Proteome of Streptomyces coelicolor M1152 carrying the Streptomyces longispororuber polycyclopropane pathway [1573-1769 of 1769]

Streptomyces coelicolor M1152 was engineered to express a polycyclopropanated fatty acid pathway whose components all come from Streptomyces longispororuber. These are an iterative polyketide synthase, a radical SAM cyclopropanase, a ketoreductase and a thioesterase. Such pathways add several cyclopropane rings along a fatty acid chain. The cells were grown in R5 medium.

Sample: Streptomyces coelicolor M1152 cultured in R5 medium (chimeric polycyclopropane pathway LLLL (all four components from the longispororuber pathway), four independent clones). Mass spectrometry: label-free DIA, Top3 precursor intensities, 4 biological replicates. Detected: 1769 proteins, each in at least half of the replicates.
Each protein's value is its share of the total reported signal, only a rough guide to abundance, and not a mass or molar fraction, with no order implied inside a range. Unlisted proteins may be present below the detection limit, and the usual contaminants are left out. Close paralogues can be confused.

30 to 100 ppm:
gene	accession	protein
aroK	DTDEDIVTAQGR2	Shikimate kinase
cimA	ELGIDLGGDR2	(R)-citramalate synthase
cpdA	PLVVGPGVTWTLR2	3',5'-cyclic adenosine monophosphate phosphodiesterase CpdA
dasR	TQTPGTPVPPER2	HTH-type transcriptional repressor DasR
dnaA	VLEQLLGEGR2	Chromosomal replication initiator protein DnaA
eno2	SATAVEPAAAIETVTAR2	Enolase 2
hemC2	LAAGEADALLLAVSGLER2	Porphobilinogen deaminase 2
hrcA	QVAVVQYPSLTR2	Heat-inducible transcription repressor HrcA
hutU	GTEPSALGWQQEAALR2	Urocanate hydratase
idi	LSAHQPPGR2	Isopentenyl-diphosphate Delta-isomerase
rex	SVPTVSSEELAAAAGVNSAK2	Redox-sensing transcriptional repressor Rex
SCO0167	HATAVVTGSR2	Uncharacterized protein
SCO0168	AIASWVGQVVADR2	Possible regulator protein
SCO0607	VPEHVGDK2	Hypothetical lipoportein SCF55.31
SCO0645	ALAAGADLALDSADPEFR2	Putative Zinc-containing dehydrogenase
SCO0767	ATDFSVQPQDAELER2	Uncharacterized protein
SCO0921	TELPALLR2	Uncharacterized protein
SCO1393	STENPQPLWQPDAQR2	Acetoacetyl-CoA synthetase
SCO1402	LAETPEFELSDTDR2	Putative large secreted protein
SCO1507	DVSTVAESAPDSGTR2	Putative integral membrane protein
SCO1527	EAAEADAAAQESQGTEAAK2	Putative membrane transferase
SCO1691	TTDGDSTPVPQR2	Putative tetR transcriptional regulator
SCO1714	LPAGLVPR2	Putative secreted protein
SCO1816	PAGSSDTTDLGYAVR2	Uncharacterized protein
SCO1951	LALDVVLADEAAVPDR2	Putative gluconeogenesis factor
SCO2223	VLADEPEDGPFGDLVDR2	Putative tetR-family transcriptional regulator
SCO2733	TSPALTLVLGGTGK2	Uncharacterized protein
SCO2935	VGLGVLGLGR2	Putative transcriptional regulator
SCO3015	EALDLELAR2	Putative integral membrane protein
SCO3062	ATGEEGETVLVEEPR2	Histidine kinase
SCO3110	VLDATLTSPDGK2	Putative ABC transport system integral membrane protein
SCO3656	VEVLTPGSFAGR2	Uncharacterized protein
SCO3828	WAEEAADTGSAPAR2	Putative molybdopterin-guanine dinucleotide biosynthesis protein
SCO4058	AYVEQAAPTTPATGHR2	Uncharacterized protein
SCO4129	AAAVISSPANLVAQGIR2	Putative integral membrane protein
SCO4213	LQLIEGPELK2	Uncharacterized protein
SCO4357	PTVPVDLWATDAAFSPDGEQLAVR3	Putative integral membrane protein
SCO4489	QWVAPDDNPDFLK2	Putative membrane protein
SCO4527	LPQPSQPSPASGDEGVR2	Putative integral membrane protein
SCO4874	ATGADQVTVSDGTVR2	Putative integral membrane protein
SCO5100	SEQAEASGAVAER2	Putative gntR-family regulatory protein
SCO5187	ANGGNQTVPTVLFPDGSTLTNPSLAQVK3	Putative glutaredoxin-like protein
SCO5200	ATAEATGVGDLLEIER2	Putative membrane protein
SCO5258	LYVDGELVGYR2	ATP-binding protein
SCO5268	IVLPDGTPVWAR2	Uncharacterized protein
SCO5390	GFPDSLDLLLR2	Putative alkanal monooxygenase (Luciferase)
SCO5549	FSAGEVDFVTQR2	Putative hydrolase
SCO5728	TQLGGADTADGTR2	Putative secreted protein
SCO5759	VATVDAPR2	Uncharacterized protein
SCO5874	TSLDKPTEETTEADDAR2	Putative membrane protein
SCO6206	YPLVSAPAAIAVVDR2	Putative hydroxypyruvate isomerase
SCO6453	LQAPGWAHPFGTDDVGR2	Putative transport permease protein
SCO6568	AAPVEGPPAWR2	ABC transporter integral membrane protein
SCO6623	ATVLYSTDAETR2	Putative ATP/GTP binding protein
SCO6675	QAAAPADDPLER2	Putative DNA-binding protein
SCO6749	FTAPAVDASVPQAR2	Uncharacterized protein
SCO6769	LIPPLIVDTDDADR2	Probable aminotransferase
SCO7002	FTPGPWNLGR2	Probable amino acid/metabolite permease
SCO7239	LVGLDPASVPANR2	Uncharacterized protein
SCO7657	DFSGLPGFAEITVTDK2	Putative secreted protein
SCO7730	ADADSQYEILVGGQR2	Uncharacterized protein

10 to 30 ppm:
symbol	accession	name
arcA	EYGVLATDHLR2	Arginine deiminase
argB	AAFAQDVVFLR2	Acetylglutamate kinase
era	TLAEQLIAIDQLGK3	
fbiC	SVVGDDVTYIVTR2	FO synthase
gatC	EEVAHLAR2	Glutamyl-tRNA(Gln) amidotransferase subunit C
SCO0401	GDDQYPENLAPVISHGR2	Putative aminotransferase
SCO0730	YLLVTTYR2	Uncharacterized protein
SCO0912	ALTETVLEVAAAAPASR2	Uncharacterized protein
SCO1086	LAFEFVR2	Uncharacterized protein
SCO1112	AGSAQAQDWGDLANR2	Putative oxidoreductase
SCO1163	ALELALYR2	Uncharacterized protein
SCO1198	VAIGGTPIPR2	Putative acyl-CoA dehydrogenase
SCO1222	RPESVPFEAWFK3	Uncharacterized protein
SCO1250	TAAEGTSISDDR2	Putative acetyltransferase
SCO1345	EEEAAAGYPLGR2	Putative 3-oxoacyl-[acyl-carrier protein] reductase
SCO1407	TAADGALSPEELDR2	Uncharacterized protein
SCO1506	ETVLFLDEIHR3	Conserved ATP/GTP binding protein
SCO1530	TSEPEQQLGVGTPDAFQR2	Uncharacterized protein
SCO1618	VLSLAPDLVVANEEENR2	Uncharacterized protein
SCO1756	VTEEQLQGAVR2	Uncharacterized protein
SCO1868	LADLAALR2	Uncharacterized protein
SCO2041	QNHPVHQVAGER2	Putative membrane protein
SCO2096	FEPVGM(UniMod:35)TLVGDHGQNTR2	Putative membrane protein
SCO2131	ALDAPSGPSVGLK2	Putative long chain fatty acid CoA ligase
SCO2214	VLAADGPGGGVSDTTP2	Putative reductase
SCO2298	ALVAGGLPAIEVTLR2	KHG/KDPG aldolase
SCO2348	YYYDLSVDSAEK2	Putative secreted protein
SCO2523	SVTSANLAYQR2	Uncharacterized protein
SCO2656	SGTPGGTALSGLLVNAER2	Putative membrane protein
SCO2664	QTLAPSGDDGPTIDR2	Putative sugar-binding protein
SCO2696	VPFPGSLIAR2	Putative 2-hydroxyacid-family dehydrogenase
SCO2761	ILDWAGVAPAK2	Putative secreted tripeptidyl aminopeptidase
SCO2940	ITSYDGVLSTTVTEALDGK2	Putative oxidoreductase
SCO3033	VLVAPEAVVR2	Putative integral membrane regulatory protein
SCO3075	PLPVLGLR2	Putative transcriptional regulator
SCO3259	DIPELFAENPGGGGIYAR2	KorSA, regulatory protein
SCO3261	VGITLTPPEEIPK2	Putative ATP-binding protein
SCO3325	GAAAQDPAPGPDESPEPR2	Uncharacterized protein
SCO3372	TVTLQAAPGASLDGAR2	Putative large ATP-binding protein
SCO3384	PAGPTGPTGTDDGGAR2	Uncharacterized protein
SCO3385	LTDAPRPPTADEVR3	Putative L-allo-threonine aldolase
SCO3541	VAIANADAEDALER2	Putative DNA polymerase
SCO3545	SNASLSPLPSADRPDVATR3	Putative transferase
SCO3546	ETSDNSTPAEVQK2	Putative small secreted protein
SCO3644	GAEGPGAEGAGDDPVAGR2	Putative lipase/esterase
SCO3825	DLSPVSTESLAALLVTR2	Transport permease protein
SCO3894	TTQFVGVDDLVGQAGDQR2	Putative transmembrane protein
SCO3901	DPDLGPVQAQDER2	Putative secreted penicillin-binding protein
SCO3945	AGPPELTEADLNPPTK2	Putative cytochrome oxidase subunit I
SCO4070	IPTGTGTDSGGGPR2	Uncharacterized protein
SCO4112	VDEIGLPLVR2	Uncharacterized protein
SCO4119	TATVTTLATDEAR2	Putative NADH dehydrogenase
SCO4389	AVVSGSTFEER2	Putative acetyltransferase
SCO4412	LVLPGAVTEETQEATVR2	Putative regulatory protein
SCO4514	PAEDQELGPDEYK2	Putative integral membrane protein
SCO4651	NPATESTFLTGAK2	Putative lipoprotein SCO4651
SCO4917	ALVFLGR2	Purine nucleoside phosphorylase
SCO4968	EPAEQDASAGPEAK2	Putative membrane protein
SCO4969	TTLASVVDLYR2	Putative regulatory protein
SCO4971	EQDPPAPVATEYR2	Putative dehydrogenase
SCO5185	EDGWTSEPFDPVVR2	Putative peptidase
SCO5436	ETGQAQVDAEAK2	Putative sodium:dicarboxylate symporter
SCO5493	DDDAIGEAVEGGTR2	Uncharacterized protein
SCO5500	RLGDDDVLLG2	Putative membrane protein
SCO5503	VLIDWAFDER2	Putative acetyltransferase
SCO5649	LLELWLEK2	Uncharacterized protein
SCO5735	SAAQDDFDPELAHGPEIGPLDAER3	Putative integral membrane protein
SCO5842	LVSFYEQVSDESK2	Uncharacterized protein
SCO5843	VSEAGDGPETVR2	Uncharacterized protein
SCO5864	KTDDDVDSDSLEELK2	Uncharacterized protein
SCO5872	VPILVLSAR2	Putative turgor pressure regulator
SCO5905	NSPALLR2	Putative membrane protein SCO5905
SCO6062	LSFFPSAGLELTTGPVVR2	Putative ABC transporter ATP-binding subunit
SCO6069	EPVSLVDILR2	Putative large secreted protein
SCO6096	ASVDTNEWITANPDEAK2	Putative lipoprotein
SCO6108	LYFADVDGDGR2	Esterase
SCO6218	HTGLTDVPLTEK2	Putative phosphatase
SCO6411	DLDFDLIDEVR2	Putative hydrolase
SCO6436	APDDPGLAAAGLR2	Putative tRNA synthetase
SCO6446	GTVPDDLAGTFADSR2	Uncharacterized protein
SCO6465	EGWALPGGTIESGDGESPR2	Uncharacterized protein
SCO6469	EIIPVATELEHR3	Putative acyl-CoA dehydrogenase
SCO6471	AAALGFDGK2	Putative citratelyase
SCO6474	TSATPDAPESAAGSR2	Putative transcriptional regulator
SCO6512	YELTQQAEQAFDR2	ABC transporter ATP-binding protein
SCO6569	QAAEFTVESGQAK2	Putative secreted solute binding protein
SCO6631	GVIYPLVK2	Putative membrane protein
SCO6636	TLLALVDAER2	Bacteriophage (PhiC31) resistance gene pglZ
SCO6766	VATYLAEQK2	Uncharacterized protein
SCO6770	VQVPYGSQGDVVR2	Putative DNA-binding protein
SCO6797	GLGFVVAINEFDGSYR2	Putative ATP/GTP binding protein
SCO6928	FAFDNPLNR2	Putative O-methyltransferase
SCO6968	AGATLVLLPR2	Probable long-chain-fatty-acid-CoA ligase
SCO6992	PGPLVPFR2	Regulatory protein
SCO7034	TVAAASMTTSGTR2	Putative aminotransferase
SCO7035	VEELVADAVER2	Succinate-semialdehyde dehydrogenase
SCO7252	YEAAPIGSQEVEELER2	Putative regulatory protein
SCO7298	LYPVLDDLLQAWR2	Putative thioredoxin reductase
SCO7601	VPAVWAGDSPVPSSHPLDG2	Putative amidase
SCO7652	LGPLEVWQAEEFAGHLDR3	Putative acetyltransferase
SCO7697	IALLELTATR2	Putative secreted hydrolase

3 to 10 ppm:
symbol	accession	name
arsI	EEGPSAVVTPAGELDHHTADLLR3	Anti-sigma factor antagonist
hisE	TFEELFTELQHK3	Phosphoribosyl-ATP pyrophosphatase
hrdD	EPEPAEIAAELGSTPER2	RNA polymerase principal sigma factor HrdD
pyrD	NLQATEALRPLLSAVR3	Dihydroorotate dehydrogenase (quinone)
SCO0276	ELIDDGAVGR2	Putative oxidoreductase
SCO0584	TAVETLLER2	Putative cytochrome P450
SCO0780	DVDVVLDTIGGDTSLR2	Putative zinc-binding oxidoreductase
SCO0846	ISFDILGR2	Uncharacterized protein
SCO1026	LVDVPDLTVVTNSVR2	Putative transcriptional regulatory protein
SCO1726	LLLLHGPPGTGK3	Putative ATPase
SCO1771	TTGGTALQASTPR2	Uncharacterized protein
SCO1963	QAAAEAAAAGGDDTR2	Putative integral membrane export protein
SCO2166	QSGDPEAPTEPAPGLAR2	Putative two component sensor kinase
SCO2758	LPVPVVR2	Beta-N-acetylhexosaminidase
SCO2830	TWTAVILPQAIR2	Probable amino acid ABC transporter protein, integral membrane component
SCO2914	NPQITERPGEPEFEK3	Putative amino acid permease
SCO3193	VEYPAPEVHEAAGR2	Uncharacterized protein
SCO3302	QLQETDPQAPAGEQR2	Putative integral membrane protein
SCO3833	SDASGASGVSGAGER2	Putative transcriptional regulator
SCO4034	LAALGEDSPER2	RNA polymerase sigma factor
SCO4584	VTEADEADEAGR2	Putative membrane protein
SCO4882	DLLFAPVSR2	Uncharacterized protein
SCO5430	EDVAEDPAYVDAQPGIK2	Putative extracellular solute-binding lipoprotein
SCO5590	AHTVATATDTAR2	Uncharacterized protein
SCO5873	LSTSQEDLESEELR2	Uncharacterized protein
SCO6006	LFNVAFAK2	Probable transmembrane transport protein
SCO6205	PLLEALGK2	Putative dehydrogenase
SCO6444	GPASPVPGEPDVAADGGTR2	Putative gamma-glutamyl transferase
SCO7251	QISQIAQSTGTAAR2	Uncharacterized protein

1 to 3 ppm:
gene	protein_id	description
SCO0520	LLDLVLDGLRPTAPR3	Putative tetR family transcriptional regulator
SCO1291	VGPEELAVTTLDGPVVEK2	Uncharacterized protein
SCO1739	LAAAGGSQEGDAPGGGPAR2	DNA-directed DNA polymerase
SCO3162	AFAAITPFPDQNDPEYR2	Putative esterase
SCO4108	AVHGGTITSAGWDGSYGYK2	Probable peptidase
SCO4448	VPFVLVVGR2	Uncharacterized protein